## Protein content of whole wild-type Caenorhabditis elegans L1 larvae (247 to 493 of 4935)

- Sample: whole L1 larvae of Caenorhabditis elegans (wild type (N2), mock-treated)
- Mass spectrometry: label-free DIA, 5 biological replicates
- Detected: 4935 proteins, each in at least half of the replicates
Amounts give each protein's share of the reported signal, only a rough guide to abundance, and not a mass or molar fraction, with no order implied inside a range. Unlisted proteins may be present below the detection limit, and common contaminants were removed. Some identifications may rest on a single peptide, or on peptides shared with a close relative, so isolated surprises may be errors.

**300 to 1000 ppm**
- aagr-3, Acid Alpha Glucosidase Relate
- abce-1, ABC transporter, class E
- abcf-3, ABC transporter, class F
- abhd-11.2, ABHydrolase Domain containing homolog
- AC3.5, Aminopeptidase-like protein AC3.5
- acdh-10, Probable medium-chain specific acyl-CoA dehydrogenase 10, mitochondrial
- acdh-3, Acyl CoA DeHydrogenase
- acdh-7, Acyl CoA DeHydrogenase
- acl-14, ACyLtransferase-like
- acly-1, Probable ATP-citrate synthase
- acox-1.1, Acyl-coenzyme A oxidase acox-1.1
- acs-13, Fatty Acid CoA Synthetase family
- acs-14, Fatty Acid CoA Synthetase family
- akap-1, KH domain-containing protein akap-1
- alg-1, Protein argonaute
- alh-12, ALdehyde deHydrogenase
- alh-6, ALdehyde deHydrogenase
- aly-3, Ref/ALY RNA export adaptor family
- ampd-1, AMP deaminase
- apb-1, AP complex subunit beta
- ard-1, Alcohol/Ribitol Dehydrogenase family
- arf-3, ADP-Ribosylation Factor related
- arp-1, Actin-Related Proteins
- asp-2, ASpartyl Protease
- B0491.5, Complex I-B14.7
- bckd-1A, 2-oxoisovalerate dehydrogenase subunit alpha, mitochondrial
- C01G10.8, Activator of Hsp90 ATPase AHSA1-like N-terminal domain-containing protein
- C02B10.4, RRM domain-containing protein
- C02D5.4, Glutathione S-transferase omega
- C02G6.1, Uncharacterized protein
- C08F8.9, Uncharacterized protein
- C16A3.5, NADH dehydrogenase [ubiquinone] 1 beta subcomplex subunit 9
- C18B2.3, Uncharacterized protein
- C18B2.5, G domain-containing protein
- C18E9.4, NADH dehydrogenase [ubiquinone] 1 beta subcomplex subunit 3
- C24A3.2, Neuropeptide-like peptide 36
- C25A1.4, RRM domain-containing protein
- C30H7.2, Thioredoxin domain-containing protein
- C31C9.2, D-3-phosphoglycerate dehydrogenase
- C48E7.1, Uncharacterized protein
- C49A9.2, Telo_bind domain-containing protein
- cah-6, Carbonic AnHydrase
- calu-1, CALUmenin (Calcium-binding protein) homolog
- car-1, Protein LSM14 homolog car-1
- cars-1, Cysteinyl Amino-acyl tRNA Synthetase
- catp-4, Sodium/potassium-transporting ATPase subunit alpha
- cbs-1, Cystathionine beta-synthase cbs-1
- ccg-1, Conserved Cysteine/Glycine domain protein
- cct-6, T-complex protein 1 subunit zeta
- cdd-1, Cytidine deaminase
- cisd-1, CDGSH Iron Sulfur Domain protein homolog
- clic-1, Clathrin light chain
- copb-1, Coatomer subunit beta
- copg-1, Probable coatomer subunit gamma
- csq-1, Calsequestrin
- cth-2, Putative cystathionine gamma-lyase 2
- ctl-1/ctl-2, Catalase-2
- ctps-1, CTP synthase
- cyc-1, CYtochrome C
- dhs-12, DeHydrogenases, Short chain
- dhs-6, DeHydrogenases, Short chain
- dig-1, Mesocentin
- dlst-1, DihydroLipoamide S-SuccinylTransferase
- dnj-12, DNaJ domain (Prokaryotic heat shock protein)
- dnj-29, DNaJ domain (Prokaryotic heat shock protein)
- dpt-1, Dipeptidyl peptidase 3
- drr-2, Dietary Restriction Response (WT but not eat-2 lifespan increased)
- ears-1, Glutamyl(E) Amino-acyl tRNA Synthetase
- eat-16, RGS domain-containing protein
- ech-1.2, Enoyl-CoA Hydratase
- ech-5, Enoyl-CoA Hydratase
- egl-4, cGMP-dependent protein kinase
- eif-2alpha, Eukaryotic Initiation Factor
- eif-2gamma, Eukaryotic Initiation Factor
- eif-3.l, Eukaryotic translation initiation factor 3 subunit L
- elb-1, ELongin B
- epi-1, Laminin-like protein epi-1
- eps-8, EPS (Human endocytosis) related
- erfa-3, Eukaryotic Release FActor homolog
- F08B12.4, Uncharacterized protein F08B12.4
- F26E4.6, Cytochrome c oxidase polypeptide VIIc
- F29C4.2, Mitochondrial cytochrome c oxidase subunit VIc/VIIs domain-containing protein
- F36A2.7, Cytochrome c oxidase subunit 4
- F38E9.5, Twinfilin
- F40A3.3, Uncharacterized protein
- F40A3.6, Uncharacterized protein
- F42A10.5, Protein CDV3 homolog
- F42A6.6, Hikeshi-like domain-containing protein
- F42C5.9, PH domain-containing protein
- F42G8.10, NADH dehydrogenase [ubiquinone] 1 beta subcomplex subunit 11, mitochondrial
- F45D11.14, AAA domain-containing protein
- F45H10.3, NADH dehydrogenase [ubiquinone] 1 alpha subcomplex subunit 7
- F47G9.1, GOLD domain-containing protein
- F49C12.12, Ribonuclease kappa
- F49D11.10, WD_REPEATS_REGION domain-containing protein
- F53F4.11, Ribosomal L1 domain-containing protein
- F54D5.4, DUF19 domain-containing protein
- F56A8.3, Disease resistance R13L4/SHOC-2-like LRR domain-containing protein
- F56D3.1, Apple domain-containing protein
- F56F11.4, AAA+ ATPase domain-containing protein
- F57F5.1, Peptidase C1A papain C-terminal domain-containing protein
- F59B1.2, Secreted protein
- fah-1, Fumarylacetoacetase
- fars-1, Phenylalanyl Amino-acyl tRNA Synthetase
- fbp-1, Fructose-1,6-BiPhosphatase
- fbxa-153, F-box A protein
- fln-2, FiLamiN (Actin binding protein) homolog
- gad-3, Probable aldehyde oxidase gad-3
- gcn-1, GCN (Yeast General Control Nondrepressible) homolog
- gcsh-2, Glycine cleavage system H protein
- gcst-1, Aminomethyltransferase
- gei-15, GEX Interacting protein
- gldc-1, Glycine cleavage system P protein
- glrx-10, Glutaredoxin-1
- glrx-21, Glutaredoxin domain-containing protein
- grd-10, GRounDhog (Hedgehog-like family)
- grsp-4, Glycine Rich Secreted Protein
- gsp-2/gsp-1, Serine/threonine-protein phosphatase PP1-beta
- gst-20, Glutathione S-Transferase
- gst-26, Glutathione S-Transferase
- gst-27, Glutathione S-Transferase
- gst-35, Glutathione S-Transferase
- gta-1, Probable 4-aminobutyrate aminotransferase, mitochondrial
- H03A11.2, NLPC_P60 domain-containing protein
- haf-4, HAlF transporter (PGP related)
- hmg-11, HMG
- hpo-19, NADH-cytochrome b5 reductase
- hpo-34, ZM domain-containing protein
- hprt-1, Hypoxanthine PhosphoRibosylTransferase homolog
- hsp-17, Heat Shock Protein
- hsp-25, Heat Shock Protein
- idhg-1, Isocitrate dehydrogenase
- igcm-3, ImmunoGlobulin-like Cell adhesion Molecule family
- ile-1, ERGIC-53-like protein
- irg-7, Protein irg-7
- ivd-1, IsoValeryl-CoA Dehydrogenase
- K02D7.1, Purine nucleoside phosphorylase
- K06G5.1, Uncharacterized protein
- K10C2.1, Carboxypeptidase
- K12C11.1, Xaa-Pro dipeptidase
- ketn-1, Kettin homolog
- kin-20, Casein kinase I isoform delta
- lam-1, LAMinin related. See also lmb
- lea-1, Plant Late Embryo Abundant (LEA) related
- lec-10, Galectin
- let-716, rRNA biogenesis protein RRP5
- let-805, Myotactin form B
- lfi-1, Lin-5 (Five) Interacting protein
- lpd-5, LiPid Depleted
- lpd-9, LiPid Depleted
- lsm-7, LSM Sm-like protein
- maoc-1, MAO-C-like dehydratase domain
- mars-1, Methionine--tRNA ligase, cytoplasmic
- math-33, Ubiquitin carboxyl-terminal hydrolase
- mbf-1, MBF (Multiprotein bridging factor) transcriptional coactivator
- mbl-1, Muscleblind-like protein
- mca-3, Calcium-transporting ATPase
- mccc-1, MethylCrotonoyl-Coenzyme A Carboxylase (Alpha)
- mce-1, Methylmalonyl-CoA Epimerase
- men-1, Malic enzyme
- mrpl-12, Mitochondrial Ribosomal Protein, Large
- msa-1, Microfilaria Surface-Associated protein
- mtch-1, MiTochondrial Carrier Homolog
- nkb-3, Probable sodium/potassium-transporting ATPase subunit beta-3
- nmt-1, Probable glycylpeptide N-tetradecanoyltransferase
- npp-9, Nuclear Pore complex Protein
- nsun-1, 26S rRNA (cytosine-C(5))-methyltransferase nsun-1
- nud-1, Aspergillus NUclear Division related
- nuo-1, NADH Ubiquinone Oxidoreductase
- nuo-2, NADH Ubiquinone Oxidoreductase
- nuo-4, NADH dehydrogenase [ubiquinone] 1 alpha subcomplex subunit 10, mitochondrial
- nuo-5, NADH Ubiquinone Oxidoreductase
- pbs-1, Proteasome subunit beta type
- pmt-1, Phosphoethanolamine N-methyltransferase 1
- pod-2, Acetyl-CoA carboxylase
- pqn-59, Prion-like (glutamine/asparagine-rich) domain bearing protein pqn-59
- qars-1, Glutaminyl(Q) Amino-acyl tRNA Synthetase
- qdpr-1, Quinoid DihydroPteridine Reductase
- R02D3.1, Saccharopine dehydrogenase
- R04F11.5, Mitochondrial import inner membrane translocase subunit Tim29
- R05F9.6, phosphoglucomutase (alpha-D-glucose-1,6-bisphosphate-dependent)
- R05H5.3, protein-disulfide reductase
- rab-1, RAB family
- rab-3, Ras-related protein Rab-3
- rab-5, RAB family
- rad-23, UV excision repair protein RAD23
- rars-1, Probable arginine--tRNA ligase, cytoplasmic
- ret-1, Reticulon-like protein
- rme-1, Receptor Mediated Endocytosis
- rnp-4, RNA-binding protein rnp-4
- rpt-1, 26S proteasome regulatory subunit 7
- sax-7, Sensory AXon guidance
- sdz-24, SKN-1 Dependent Zygotic transcript
- sec-23, Yeast SEC homolog
- sma-1, Spectrin beta chain
- snt-1, Synaptotagmin-1
- spp-17, SaPosin-like Protein family
- sucl-1, Succinate--CoA ligase [ADP/GDP-forming] subunit alpha, mitochondrial
- sucl-2, Succinate--CoA ligase
- swsn-1, SWI/SNF nucleosome remodeling complex component
- swsn-6, SWI/SNF nucleosome remodeling complex component
- T02G5.7, Acetyl-CoA C-acetyltransferase
- T02H6.11, Cytochrome b-c1 complex subunit 7
- T06E4.8, Intrinsically Disordered Protein, class C
- T07C4.3, ANK_REP_REGION domain-containing protein
- T08H10.1, NADP-dependent oxidoreductase domain-containing protein
- T09B4.8, Alanine--glyoxylate aminotransferase 2, mitochondrial
- T21H3.1, Fungal lipase-type domain-containing protein
- T22D1.3, Inosine-5'-monophosphate dehydrogenase
- T26E3.5, F-box domain-containing protein
- tag-18, Uncharacterized protein
- tat-4, Phospholipid-transporting ATPase
- tbb-1, Tubulin beta chain
- tcc-1, Transmembrane and Coiled-Coil protein
- tnt-2, TropoNin T
- trap-3, TRanslocon-Associated Protein
- ttn-1, Titin homolog
- ttr-18, TransThyretin-Related family domain
- ttr-31, TransThyretin-Related family domain
- ucr-2.1, Ubiquinol-Cytochrome c oxidoReductase complex
- ugt-19, UDP-GlucuronosylTransferase
- unc-22, Twitchin
- unc-43, Calcium/calmodulin-dependent protein kinase type II
- unc-44, Trans-sialidase
- unc-52, Uncharacterized protein
- unc-70, Spectrin beta chain
- unc-89, Muscle M-line assembly protein unc-89
- upb-1, UreidoPropionase Beta
- vha-19, V-type proton ATPase subunit S1
- vpr-1, Major sperm protein
- W10C8.5, arginine kinase
- wars-1, Tryptophanyl(W) Amino-acyl tRNA Synthetase
- Y11D7A.10, NADH dehydrogenase [ubiquinone] 1 alpha subcomplex subunit 4
- Y17G9B.5, Evolutionarily conserved signaling intermediate in Toll pathway, mitochondrial
- Y38F2AR.9, Protein transport protein Sec61 subunit beta
- Y43F4A.4, 2-oxoisovalerate dehydrogenase subunit alpha
- Y55F3AM.13, FH2 domain-containing protein
- Y57A10A.23, Thioredoxin domain-containing protein
- Y57A10A.26, GST N-terminal domain-containing protein
- Y60A3A.9, GOLD domain-containing protein
- Y63D3A.7, NADH dehydrogenase [ubiquinone] 1 alpha subcomplex subunit 2
- Y71G10AL.1, RRM domain-containing protein
- Y71H10B.1, Cytosolic purine 5'-nucleotidase
- Y87G2A.19, LITAF domain-containing protein
- ZK1307.8, Glucosidase 2 subunit beta
- ZK622.4, LIM zinc-binding domain-containing protein
- ztf-7, Zinc finger protein ztf-7